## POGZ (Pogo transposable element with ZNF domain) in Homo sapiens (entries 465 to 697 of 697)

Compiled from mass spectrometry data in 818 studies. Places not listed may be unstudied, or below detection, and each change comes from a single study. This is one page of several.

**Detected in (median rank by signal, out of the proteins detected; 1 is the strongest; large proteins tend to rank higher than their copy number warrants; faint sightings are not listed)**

- VL-17A cells: rank 3900 of 6100 (1 study)
- blood outgrowth endothelial cells: rank 4600 of 8300 (1 study)
- PANC-1 cells: rank 4300 of 7200 (4 studies, 2800 to 4600)
- skin: rank 3700 of 5400 (1 study)
- intestinal epithelial cell monolayers: rank 3800 of 5500 (1 study)
- jejunal enteroids: rank 4200 of 6700 (1 study)
- pancreatic islets: rank 4300 of 6900 (1 study)
- melanoma: rank 4400 of 7300 (1 study)
- kidney tubulointerstitium: rank 4300 of 6800 (1 study)
- liver metastasis: rank 4400 of 7000 (1 study)
- hepatic stellate cells: rank 4200 of 6400 (1 study)
- brain: rank 4200 of 6300 (1 study)
- kidney cortex: rank 4100 of 6200 (1 study)
- KM12SM cells: rank 4300 of 6700 (1 study)
- MRC-5 cells: rank 4000 of 5900 (1 study)
- lung tumor: rank 4400 of 6800 (2 studies, 4300 to 4400)
- MRC-5 cells (Homo sapiens with Simian adenovirus Y25 with Severe acute respiratory syndrome coronavirus 2): rank 4100 of 5900 (1 study)
- pancreas: rank 4300 of 6200 (1 study)
- colon organoids: rank 4700 of 7500 (1 study)
- patient-derived tumoroids: rank 4500 of 6600 (1 study)
- KM12C cells: rank 4600 of 6800 (1 study)
- head and neck squamous cell carcinoma tumor: rank 5800 of 9200 (1 study)
- colorectal tumor: rank 6200 of 10000 (1 study)
- prefrontal cortex: rank 5800 of 8500 (1 study)

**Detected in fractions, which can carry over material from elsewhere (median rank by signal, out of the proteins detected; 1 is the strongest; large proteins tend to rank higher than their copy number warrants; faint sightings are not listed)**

- RPE1 cells, chromatin: rank 200 of 4600 (1 study)
- U2OS cells, chromatin: rank 270 of 3600 (2 studies, 240 to 290)
- HEK293 cells, chromatin: rank 300 of 4500 (1 study)
- Huh7 cells, nucleus: rank 340 of 4200 (1 study)
- HEK293F cells, nucleus: rank 530 of 5100 (1 study)
- fibroblasts, nucleus: rank 720 of 6600 (1 study)
- kidney organoids, extracellular matrix: rank 540 of 3500 (1 study)
- fibroblasts, nucleus (Homo sapiens with Murine respirovirus): rank 750 of 6600 (1 study)
- HEK293 cells, polysome fractions 11-20: rank 470 of 2300 (1 study)
- KBM-7 cells, chromatin: rank 600 of 3200 (1 study)
- ARH-77 cells, cell surface: rank 550 of 2500 (1 study)
- fetal cortex cerebroids, insoluble extracellular matrix fraction: rank 650 of 2500 (1 study)
- AMO-1 cells, cell surface: rank 670 of 2600 (1 study)
- HEK293 cells, Sarkosyl-soluble fraction: rank 780 of 3300 (1 study)
- SU-DHL-5 cells, chromatin: rank 870 of 3400 (1 study)
- RS4;11 cells, cell surface: rank 790 of 2600 (1 study)
- RPMI 8226 cells, cell surface: rank 910 of 3400 (1 study)
- angular gyrus, sarkosyl-insoluble fraction: rank 1400 of 7500 (1 study)
- foreskin fibroblasts, nucleus: rank 1100 of 4500 (1 study)
- naive pluripotent stem cells, chromatin: rank 1300 of 5600 (1 study)
- iPSC-derived cardiac fibroblast matrix, decellularized extracellular matrix: rank 1700 of 5700 (1 study)

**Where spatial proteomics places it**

- nucleus: NCI-H1568 cells, NCI-H1975 cells, NCI-H2009 cells, NCI-H727 cells, U2OS cells, HEK293 cells, SGBS preadipocytes, iNeurons
- chromatin: U2OS cells, THP-1 cells, CFBE41o- cells, A549 cells
- nucleus, including speckles: HCC827 cells, MCF7 cells, NCI-H322 cells, U251 cells

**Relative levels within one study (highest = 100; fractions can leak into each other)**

- HCC1187 cells 100, MCF7 cells 66, LCC2 cells 58, HCC1569 cells 54, down to HCC1937 cells 32
- HCC1599 cells 100, MDA-MB-453 cells 85, BT-549 cells 64, MDA-MB-468 cells 59, down to HCC1937 cells 38
- embryoid bodies 100, induced pluripotent stem cells 87, foreskin fibroblasts 38
- induced pluripotent stem cells 100, HT-29 cells 48, RKO cells 44
- embryoid bodies 100, embryonic stem cells 86, foreskin fibroblasts 52
- RS4;11 cells cell surface 100, BEL-1 cells cell surface 67, REH cells cell surface 63, SUP-B15 cells cell surface 59, down to SEM cells cell surface 24
- A375 cells 100, RPMI-7951 cells 78, SH-4 cells 74, G-361 cells 52, down to SK-MEL-1 cells 39
- embryonic stem cells 100, 2102Ep cells 24
- induced pluripotent stem cells 100, iPSC-derived endothelial cells 17, HUVEC 9
- SK-N-AS cells 100, Jurkat cells 96, HEK293T cells 63, CAL-33 cells 33
- U2OS cells 100, HEK293T cells 83, HCT116 cells 71, RPE1 cells 57
- SNU-182 cells 100, Hep3B cells 95, PH5CH hepatocytes 64, HLF cells 63, down to SNU-387 cells 33
- Panc 10.05 cells 100, HPAC cells 72, MIA PaCa-2 cells 68, SW1990 cells 67, down to AsPC-1 cells 39
- SNU-182 cells 100, Hep3B cells 95, PH5CH cells 63, HLF cells 63, down to SNU-387 cells 32
- A2780 cells 100, KURAMOCHI cells 69, IGROV1 cells 66, NIH:OVCAR-3 cells 53, down to JHOC-5 cells 32
- fractions of neural stem cells: nucleus 100, whole 17, cytosol 2

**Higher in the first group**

- human 22Rv1 prostate cancer cells vs human RWPE-1 benign prostate epithelial cells; 22Rv1 prostate cancer cells vs benign RWPE-1 cells, both in MEM: 2.3× (n=3)
- surgically resected breast tissue from patients with triple-negative breast cancer; triple-negative breast tumor vs matched adjacent non-tumor tissue: 1.6× (n=9)
- brain microvessels isolated from post-mortem human cortex; development group (neonates and infants) vs children and adults: 2.6× (n=10)
- human cerebral organoids derived from stem cells; day 25 vs day 0 of differentiation: 1.4× (n=4)
- human HCT116 colorectal cancer cells; CSC-enriched spheroids in serum-free 3D culture vs adherent parental cells in serum-containing medium: 6.3× (n=3)
- hepatic progenitor cells (day 9 of differentiation) derived from human embryonic stem cells; HNF4A DNA-binding domain deletion vs wild type, at day 9: 1.7× (n=4)
- human HL-60 acute myeloid leukemia cells; venetoclax-azacitidine resistant subline vs parental: 1.8× (n=4)
- human HT-29 colorectal adenocarcinoma cells; 25 µM mitragynine (24 h) vs DMSO vehicle: 1.7× (n=5)
- human HT-29 colorectal adenocarcinoma cells; 50 µM mitragynine (24 h) vs DMSO vehicle: 2.2× (n=5)
- human induced pluripotent stem cells 201B7 vs human dermal fibroblasts HDF1388 in culture; iPSC 201B7 vs parental dermal fibroblasts: 3.5× (n=3)
- human NGN3-inducible iPSC-derived neurons (NGN3m line) differentiated in culture; day 5 vs day 3 of doxycycline-induced NGN3 differentiation: 1.5× (n=3)
- human Ff-I01 iPSCs differentiated into hepatocyte-like cells in 2D culture; day 7 of differentiation vs day 0 iPSCs: 1.5× (n=3)
- human Ff-I01 iPSCs differentiated into hepatocyte-like cells in 2D culture; day 9 of differentiation vs day 0 iPSCs: 1.4× (n=3)
- human Ff-I01 iPSCs differentiated into hepatocyte-like cells in 2D culture; day 11 of differentiation vs day 0 iPSCs: 1.4× (n=3)
- human Jurkat T cells; activation for 6 h vs unstimulated: 1.6× (n=3)
- human K562 cells; 10-fold excess cysteine vs complete medium (24 h): 1.6× (n=4)
- human LUHMES cells differentiated towards neurons in culture; day 15 of differentiation vs day 0, wild type: 1.7× (n=3)
- early-stage non-small cell lung cancer tumours; large cell neuroendocrine carcinoma vs adenocarcinoma: 1.5× (n=10)
- human MCF-7 breast cancer cells FACS-sorted from 3D spheroids; co-culture with neural progenitor cells vs spheroids alone: 1.3× (n=4)
- human MDA-MB-231 breast cancer cells vs human MCF-10A breast epithelial cells; MDA-MB-231 triple-negative breast cancer cells vs non-tumorigenic MCF-10A cells: 1.6× (n=9)
- formalin-fixed paraffin-embedded pancreas tissue from people; pancreatoblastoma vs acinar cell carcinoma: 2.1× (n=10)
- human SH-SY5Y neuroblastoma cells; retinoic acid in 10% FBS for 6 days vs undifferentiated: 1.8× (n=3)
- human SH-SY5Y neuroblastoma cells; retinoic acid in 3% FBS for 6 days vs undifferentiated: 1.8× (n=3)
- patient-derived SU-DIPGXIII diffuse midline glioma cells; FB23-2 (8 µM, 24 h) vs DMSO: 1.5× (n=3)
- PMA-differentiated human THP-1 macrophages; MVA infection (12 h) vs mock-infected (12 h): 1.3× (n=2)
- PMA-differentiated human THP-1 macrophages; MVA infection with cytosine arabinoside (12 h) vs mock-infected (12 h): 1.4× (n=2)

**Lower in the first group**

- primary B cells isolated from human peripheral blood and cultured; EBV infection (14 days) vs uninfected: 1.3× (n=3)
- 10-week cortical organoids differentiated from human induced pluripotent stem cells vs human induced pluripotent stem cells (UCLiOO017-A-1 line); cortical organoids (BrainPhys medium) vs undifferentiated iPSCs: 2.2× (n=3)
- human CRL-1620 brain cancer cells; Plasmax vs DMEM culture medium: quantified only in DMEM (n=3)
- human DU145 prostate cancer cells; menadione vs untreated: 1.9× (n=4)
- urea-soluble insoluble fraction of human HEK293 cells transfected with huntingtin exon 1 constructs; Httex1 72Q vs Httex1 16Q: 2× (n=3)
- human FreeStyle 293-F (HEK293) suspension cells; AAV5 triple transfection (72 h) vs mock transfection: 1.7× (n=3)
- human HEK293T cells; MG132 vs DMSO in complete medium: 1.6× (n=4)
- human embryonic stem cell-derived skeletal muscle myotubes (GENEA016 line) differentiated in culture; testosterone, follistatin and myokine cocktail combined vs untreated: 1.5× (n=3)
- human embryonic stem cell-derived skeletal muscle myotubes (GENEA016 line) differentiated in culture; follistatin vs untreated: 1.5× (n=3)
- NP-40-insoluble fraction of human IMR90 lung fibroblasts; replicative senescent vs proliferative: 1.6× (n=4)
- NP-40-insoluble fraction of human IMR90 lung fibroblasts; replicative senescent vs proliferative, both ATP-supplemented: 1.6× (n=4)
- proliferative early-passage human IMR90 lung fibroblasts; Inflachromene (5 days) vs untreated: 1.8× (n=3)
- induced hepatocytes differentiated from human iPSCs in culture vs human induced pluripotent stem cells; induced hepatocytes vs iPSCs, both control: 1.8× (n=5)
- H9 human embryonic stem cells differentiating into induced neurons by NGN2 induction; day 2 vs day 0 of neuronal differentiation: 1.6× (n=2)
- H9 human embryonic stem cells differentiating into induced neurons by NGN2 induction; day 4 vs day 0 of neuronal differentiation: 1.8× (n=2)
- H9 human embryonic stem cells differentiating into induced neurons by NGN2 induction; day 6 vs day 0 of neuronal differentiation: 1.6× (n=2)
- human iPSC-derived NGN2-induced glial-free excitatory neurons (igNeurons) differentiated from iPSCs; day 40 neurons vs undifferentiated iPSCs: 2.6× (n=3)
- human iPSC-derived cardiomyocytes; day 60 vs day 5 of maturation, wild type: 2.1× (n=3)
- human iPSC-derived cardiomyocytes; day 60 vs day 5 of maturation, cTnC D65A mutant: 2.7× (n=3)
- human iPSC-derived endothelial cells vs human induced pluripotent stem cells; iPSC-derived endothelial cells (day 21) vs undifferentiated iPSCs: 5.1× (n=3)
- human induced pluripotent stem cells differentiated into keratinocytes in culture; day 17 of differentiation vs day 0: 1.9× (n=5)
- human KOLF2.1J iPSCs differentiated into neurons in culture; day 28 of neuronal differentiation vs undifferentiated iPSCs: 1.6× (n=5)
- human Ff-I01 iPSCs differentiated into hepatocyte-like cells in 2D culture; day 17 of differentiation vs day 0 iPSCs: 1.9× (n=2)
- human Ff-I01 iPSCs differentiated into hepatocyte-like cells in 2D culture; day 21 of differentiation vs day 0 iPSCs: 2.7× (n=3)
- human jejunal enteroids derived from adult stem cells; apical-out suspension culture vs Matrigel culture, both in differentiation medium for 6 days: 2.5× (n=4)
- NP-40-soluble proteins of human K562 cells; heat shock (0 h recovery) vs mock shock: 1.5× (n=3)
- NP-40-soluble proteins of human K562 cells; heat shock (1 h recovery) vs mock shock: 1.6× (n=3)
- NP-40-soluble proteins of human K562 cells; heat shock (2 h recovery) vs mock shock: 1.3× (n=3)
- human MCF-7 breast cancer cells; FGF2 (24 h) vs control: 2.1× (n=3)
- human MCF-7 breast cancer cells; FGF4 (24 h) vs control: 2× (n=3)
- human MDA-MB-231 breast cancer cells; palbociclib (7 days) vs DMSO, in serum-containing medium: 1.8× (n=2)
- human MDA-MB-231 breast cancer cells; palbociclib (7 days) vs DMSO, serum-free medium for the last 24 h: 1.8× (n=3)
- human MDA-MB-231 breast cancer cells; WEHI-092 (6 h) vs DMSO: 1.5× (n=5)
- human MDA-MB-231 triple-negative breast cancer cells; radioresistant vs parental (radiosensitive): 1.6× (n=3)
- primary human myotubes differentiated in culture from skeletal muscle myoblasts in serum-free medium; IGF1 supplementation vs none, day 3 of differentiation: 2.3× (n=4)
- primary human myotubes differentiated in culture from skeletal muscle myoblasts in serum-free medium; IGF1 supplementation vs none, day 5 of differentiation: 2.6× (n=4)
- primary human myotubes differentiated in culture from skeletal muscle myoblasts in serum-free medium; IGF1 supplementation vs none, day 7 of differentiation: 3.6× (n=4)
- primary human myotubes differentiated in culture from skeletal muscle myoblasts in serum-free medium; IGF1 supplementation vs none, day 8 of differentiation: 2.9× (n=4); this study has 2 more such comparisons
- human ReNcell neural stem cells differentiated into neurons; day 18 vs day 0 of neuronal induction, 2D culture: 1.6× (n=2)
- human RPE1 cells arrested in G1 with palbociclib; palbociclib alone (enlarged) vs palbociclib plus Torin1 for 6 days: 1.4× (n=3)
- human RPE1 cells arrested in G1 with palbociclib; enlarged cells vs contact-inhibited cells, both in palbociclib for 6 days: 1.5× (n=3)
- human SKBR3 cells; 10-fold excess cysteine vs complete medium (24 h): 2.2× (n=3)
- PMA-differentiated human THP-1 macrophages vs human THP-1 cells; PMA-differentiated M0 macrophages vs undifferentiated THP-1 monocytes: 1.8× (n=3)
- human WERI-RB1 retinoblastoma cells; etoposide-resistant WERI-ETOR vs parental WERI-RB1: 1.7× (n=5)
- human WI-38 fibroblast cells; aging vs control: 1.9×

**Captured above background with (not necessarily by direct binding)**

- RIME pull-downs from human 42D enzalutamide-resistant prostate cancer cells; ARNTL pull-down vs IgG, enzalutamide-resistant 42D cells: 14× (n=4)
- streptavidin pull-downs of biotinylated proteins from human A549 cells expressing BRD9-TurboID vs streptavidin pull-downs of biotinylated proteins from human A549 cells expressing mCherry-TurboID; BRD9-TurboID vs mCherry-TurboID control: 2.7× (n=3)
- streptavidin pull-downs of biotinylated proteins from human AD-293 cells transiently expressing BirA* fusions, grown with biotin; BirA*-TLK2 pull-down vs BirA* alone: 2.2× (n=9)
- BirA fusion streptavidin pull-downs from human CTV-1 cells; PU.1 ΔQ-BirA vs NLS-BirA: 2× (n=3)
- GFP pull-downs from chromatin-enriched fractions of human cells; GFP-ELOF1 pull-down vs GFP alone, untreated: 2.1× (n=4)
- GFP pull-downs from chromatin-enriched fractions of human cells; GFP-ELOF1 pull-down vs GFP alone, after UV: 3.2× (n=4)
- GFP pull-downs from chromatin-enriched fractions of human cells; mutant GFP-ELOF1 pull-down vs GFP alone, untreated: 3.2× (n=4)
- GFP pull-downs from chromatin-enriched fractions of human cells; mutant GFP-ELOF1 pull-down vs GFP alone, after UV: 6.6× (n=4)
- anti-FLAG pull-downs from human DU145 cells; SpCas9-Flag pull-down vs negative control pull-down: 7.4× (n=3)
- engineered vascular tissues (fibrin-based 3D hydrogels) from primary human aortic smooth muscle cells, deglycosylated; guanidine-extracted ECM-enriched fraction vs tissue lysis buffer soluble fraction: 5.1× (n=7)
- chromatin immunoprecipitates from doxycycline-induced human H9-TCF7L1 embryonic stem cells; anti-FLAG (FLAG-TCF7L1) pull-down vs IgG control: 20× (n=3)
- streptavidin pull-downs of biotinylated proteins from human HAP1 cells; TurboID-PARP7 pull-down vs parental cells without TurboID: 13× (n=3)
- anti-HA pull-downs from formaldehyde-crosslinked human HAP1 cells; SRBD1-HA pull-down vs parental cells without HA tag: 7.9× (n=4)
- streptavidin pull-downs from human HCT116 cells; base-edited endogenous p53-BirA* fusion vs uncut T2A-BirA* cells (no guide RNA): quantified only in p53-BirA* fusion (n=3)
- streptavidin pull-downs from human HEK293 cells; EHMT2-BirA*Flag pull-down vs BirA*Flag alone: 58× (n=3)
- streptavidin pull-downs from human HEK293 cells; BirA*Flag-tLT330 pull-down vs BirA*Flag alone: 3.4× (n=3)
- streptavidin pull-downs from human HEK293 cells; tLT330-BirA*Flag pull-down vs BirA*Flag alone: 3.9× (n=3)
- anti-Flag pull-downs from human HEK293 cells stably expressing Flag vector or Flag-GNL3; Flag-GNL3 pull-down vs Flag vector control pull-down: quantified only in Flag-GNL3 (n=3)
- anti-HA pull-downs from human HEK293 cells; CPOX-HA pull-down vs mock: quantified only in CPOX-HA (n=4)
- GlcNAz click-chemistry pull-downs from human HEK293T cells; GlcNAz labeling vs no GlcNAz: 7.2× (n=3)
- human HEK293T cells, nucleus proximity-labeling samples; BmTyr with Cu labeling vs untransfected: 3.4× (n=3)
- streptavidin pull-downs of biotinylated proteins from human HEK293T cells; N-terminal BirA-PAX3-FOXO1 proximity labelling vs BirA alone: 2.7× (n=4)
- human 293T cells expressing APEX2 alone or APEX2-tagged ER exit site components; APEX2-SEC13 vs APEX2 alone, in TECPR2 mutant cells: quantified only in MUT SEC13 (n=4)
- streptavidin pull-downs from human 293T cells expressing TurboID; TurboID-FOXI1 pull-down vs TurboID alone: 3.6× (n=3)
- streptavidin pull-downs from human 293T cells expressing TurboID; TurboID-FOXN4 pull-down vs TurboID alone: 6.4× (n=3)
- BioID streptavidin pull-downs from human HEK293T cells; TRMT112-BirA* pull-down vs BirA* alone: 3.9× (n=5)
- streptavidin pull-downs of biotinylated proteins from human HEK293T cells expressing miniTurbo fusions; MAFG miniTurbo pull-down (DMSO) vs NLS-miniTurbo control: 17× (n=2)
- streptavidin pull-downs of biotinylated proteins from human HEK293T cells expressing miniTurbo fusions; ZNF746 miniTurbo pull-down (DMSO) vs NLS-miniTurbo control: 5.6× (n=3)
- native mononucleosome chromatin immunoprecipitates from human HEK293T cells; VPS72 antibody IP vs GFP antibody IP: 6.6× (n=2)
- ChIP pull-downs of crosslinked chromatin from human Jurkat cells; MYB ChIP vs IgG ChIP, both DMSO-treated: 4.4× (n=4)
- streptavidin pull-downs after antibody-targeted ProtA-Turbo biotinylation in human MCF7 cells; H3K9me3-targeted ProtA-Turbo vs IgG-targeted control: 3.7× (n=3)
- streptavidin pull-downs of biotinylated proteins from human MRC-5/hTERT lung fibroblasts expressing TurboID fusions; IRF9-TurboID vs TurboID-GFP, both with IFN-α2 for 20 min: 4.5× (n=3)
- streptavidin pull-downs of biotinylated proteins from human MRC-5/hTERT lung fibroblasts expressing TurboID fusions; IRF9-TurboID vs TurboID-GFP, both with IFN-α2 for 120 min: 6.6× (n=3)
- neutravidin pull-downs of biotinylated proteins from human NB4 cells expressing BirA ligase; C/EBPα p42-BirA vs BirA alone: 6.6× (n=8)
- neutravidin pull-downs of biotinylated proteins from human NB4 cells expressing BirA ligase; C/EBPα p30-BirA vs BirA alone: 3.3× (n=4)
- immunoprecipitates from cytosolic fractions of human neural stem cells; MAP1B pull-down vs control pull-down, cytosolic fraction: quantified only in cytosol MAP1B (n=3)
- streptavidin pull-downs of biotinylated proteins from human RKO cells expressing TurboID-TRIM52 vs streptavidin pull-downs of biotinylated proteins from human RKO cells expressing TurboID-EGFP; TurboID-TRIM52 pull-down vs TurboID-EGFP pull-down, both untreated: 7.8× (n=3)
- anti-GFP pull-downs from human U2OS (FRT) cells expressing GFP-tagged proteins; PARP1-GFP pull-down vs GFP alone, unirradiated: 4.6× (n=4)
- anti-GFP pull-downs from human U2OS (FRT) cells expressing GFP-tagged proteins; PARP1-GFP pull-down vs GFP alone, both UV-C irradiated: 43× (n=4)
- anti-GFP pull-downs from human U2OS (FRT) cells expressing GFP-tagged proteins; GFP-PARP2 pull-down vs GFP alone, both UV-C irradiated: 16× (n=4)
- streptavidin pull-downs from human U2OS cells expressing myc-BirA* constructs; myc-BirA*-TLE3 proximity labelling vs myc-BirA* alone: 2.2× (n=2)
- immunoprecipitates from human U2OS cells; anti-SUMO2/3 IP vs control IgG IP, in wild-type cells: 12× (n=3)
- immunoprecipitates from human U2OS cells; anti-SUMO2/3 IP vs control IgG IP, in SENP3 knockout cells: 15× (n=3)
- anti-telomere-factor ChIP pull-downs of crosslinked chromatin from human U2OS cells; TRF2 ChIP vs IgG ChIP: 14× (n=4)
- anti-telomere-factor ChIP pull-downs of crosslinked chromatin from human U2OS cells; ZBTB48 ChIP vs IgG ChIP: 16× (n=4)
- streptavidin pull-downs from human U2OS Flp-In T-REx cells expressing TurboID fusions, induced with tetracycline for 24 h; TurboID-Δ133p53β pull-down vs TurboID alone: 2.2× (n=3)
- streptavidin pull-downs after antibody-targeted ProtA-Turbo biotinylation in human U937 cells; H3K9me3-targeted ProtA-Turbo vs IgG-targeted control: 5.6× (n=3)
- RIME chromatin pull-downs from human VCaP cells; SUMO2/3 pull-down vs IgG control pull-down, vehicle-treated: quantified only in SUMO DMSO vehicle (n=3)

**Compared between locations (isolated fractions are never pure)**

- Homo sapiens; blood outgrowth endothelial cells vs umbilical vein endothelial cells, both untreated: 1.6× lower (n=3)
- Homo sapiens CD4+ T cells; nucleus vs cytosol, resting cells: 6.7× higher (n=3)
- Homo sapiens cultured cells; nucleus vs cytoplasm in mock-infected cells: 120× higher (n=4)
- Homo sapiens; embryonic stem cells vs foreskin fibroblasts: quantified only in hESCs (n=3)
- Homo sapiens; fibroblasts vs iPSCs: 2.2× lower (n=3)
- Homo sapiens; foreskin fibroblasts vs H9 embryonic stem cells: 1.6× lower (n=3)
- Homo sapiens; foreskin fibroblasts vs HS980 embryonic stem cells: 1.4× lower (n=3)
- Homo sapiens foreskin fibroblasts; nuclear vs cytoplasmic fraction, mock-infected: 15× higher (n=3)
- Homo sapiens HEK293F cells; nuclear fraction vs cytoplasmic fraction: 27× higher (n=4)
- Homo sapiens; HT-29 cells vs iPSCs: 2.1× lower (n=3)
- Homo sapiens; HUVECs vs iPSCs: 8.1× lower (n=3)
- Homo sapiens iPSC-derived cortical neurons; neurites vs somata, wild-type ZNF804A: 2.7× lower (n=5)
- Homo sapiens; KURAMOCHI vs OVSAHO cells: 1.6× higher (n=6)
- Homo sapiens; KURAMOCHI vs CAOV3 cells: 1.5× higher (n=6)
- sorted cells of the IDH1-mutant astrocytoma-derived line LGG275 after growth factor withdrawal; CD44-negative GLAST-negative oligodendrocyte-like cells vs CD44-positive GLAST-positive astrocyte-like cells: 1.6× higher (n=3)
- Homo sapiens; liver sinusoidal endothelial cells vs hepatocytes: 2.6× higher (n=3)
- human neural stem cells; nucleus vs whole cell input: 5.1× higher (n=4)
- human neural stem cells; nucleus vs cytosol: 32× higher (n=4)
- Homo sapiens; RKO cells vs iPSCs: 2.3× lower (n=3)

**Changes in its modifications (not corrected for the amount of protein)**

- K651 acetylation (Q7Z3K3): human HAP1 cells; HDAC3 knockout with catalytically inactive HDAC3 vs wild type: 2× higher (n=3)
- K801 acetylation (Q7Z3K3): human HAP1 cells; HDAC3 knockout with catalytically inactive HDAC3 vs wild type: 1.6× higher (n=3)
- S1338 phosphorylation (Q7Z3K3): human retinal pigment epithelial cells; okadaic acid vs untreated: 1.3× lower (n=3)
- S1364 phosphorylation (Q7Z3K3): human NCI-H358 lung cancer cells; MRTX1257 (24 h) vs DMSO: 1.4× higher (n=4)
- S1364 phosphorylation (Q7Z3K3): human skin-derived mast cells cultured from skin; SCF (8 min) vs untreated: 3.3× lower (n=3)
- S1364 phosphorylation (Q7Z3K3): human pluripotent stem cells differentiating into cerebral organoids; 4 days vs 0 min of differentiation: 1.6× higher (n=4)
- S1364 phosphorylation (Q7Z3K3): human pluripotent stem cells differentiating into cerebral organoids; 8 days vs 0 min of differentiation: 1.5× higher (n=4)
- S1364 phosphorylation (Q7Z3K3): human SW-480 colorectal adenocarcinoma cells; LB-100 (4 µM, 12 h) vs untreated: 2.5× lower (n=4)
- S1366 phosphorylation (Q7Z3K3): human MIA PaCa-2 pancreatic cancer cells; MRTX1257 (24 h) vs DMSO: 1.3× higher (n=4)
- S1367 phosphorylation (Q7Z3K3): human 59M ovarian cancer cells; CT45 siRNA vs control siRNA, carboplatin: 7.9× lower (n=4)
- S1367 phosphorylation (Q7Z3K3): human U251 glioblastoma cells; 10 µM ALGERNON (72 h) vs untreated: 1.7× lower (n=4)
- S28 phosphorylation (Q7Z3K3): human retinal pigment epithelial cells; okadaic acid vs untreated: 2.8× higher (n=3)
- S28 phosphorylation (Q7Z3K3): human RPE-1 retinal pigment epithelial cells; kinase-dead DYRK1A(K188R)-SFB vs wild-type DYRK1A-SFB overexpression: 1.5× higher (n=4)
- S314 phosphorylation (Q7Z3K3): human PANC-1 pancreatic carcinoma cells; vvDD-IL2 vaccinia virus infection vs mock: 1.6× higher (n=4)
- S333 phosphorylation (Q7Z3K3): human U2OS osteosarcoma cells; ionizing irradiation vs untreated, RNA-Bee lysis: 2.1× lower (n=3)
- S410 phosphorylation (Q7Z3K3): human OVCAR5 ovarian cancer cells; cisplatin for 24 h vs untreated, V5-CT45 cells: quantified only in CT45 cisplatin 24h (n=4)
- S425 phosphorylation (Q7Z3K3): human 59M ovarian cancer cells; CT45 siRNA vs control siRNA, untreated: 1.7× lower (n=4)
- S425 phosphorylation (Q7Z3K3): human retinal pigment epithelial cells; okadaic acid vs untreated: 1.3× lower (n=3)
- S425 phosphorylation (Q7Z3K3): human pluripotent stem cells differentiating into cerebral organoids; 4 days vs 0 min of differentiation: 1.3× higher (n=4)
- S445 phosphorylation (Q7Z3K3): human 5637 bladder cancer cells; hypoxia and glucose deprivation vs normoxia and glucose-replete: 2.4× lower (n=3)
- S445 phosphorylation (Q7Z3K3): human NCI-H358 lung cancer cells; MRTX1257 (72 h) vs DMSO: 1.4× higher (n=4)
- S445 phosphorylation (Q7Z3K3): human SW-480 colorectal adenocarcinoma cells; LB-100 (4 µM, 12 h) vs untreated: 1.5× lower (n=4)
- S746 phosphorylation (Q7Z3K3): human BL-2 Burkitt lymphoma cells; 30 min anti-IgM stimulation vs unstimulated, both with DMSO solvent: 4× higher (n=2)
- S746 phosphorylation (Q7Z3K3): human MCF7 breast cancer cells; EGF 5 nM (10 min) vs unstimulated in LTED cells: 9.9× higher (n=3)
- S746 phosphorylation (Q7Z3K3): human MCF7 breast cancer cells; EGF 5 nM (10 min) vs unstimulated in TAMR cells: 6.8× higher (n=3)
- S746 phosphorylation (Q7Z3K3): human retinal pigment epithelial cells; USP7 inhibitor (2 h) vs untreated: 1.6× higher (n=3)
- S746 phosphorylation (Q7Z3K3): human retinal pigment epithelial cells; USP7 inhibitor (4 h) vs untreated: 1.9× higher (n=2)
- S746 phosphorylation (Q7Z3K3): human retinal pigment epithelial cells; okadaic acid vs untreated: 2.5× higher (n=3)
- T1368 phosphorylation (Q7Z3K3): human SW837 colorectal cancer cells; MRTX1257 (72 h) vs DMSO: 1.6× higher (n=4)
- T435 phosphorylation (Q7Z3K3): human SU-DHL-4 cells; additional 10% serum (10 min) vs untreated: 46× higher (n=4)
- T707 phosphorylation (Q7Z3K3): human ML-1 cells; 10% serum (10 min) vs untreated: 78× lower (n=4)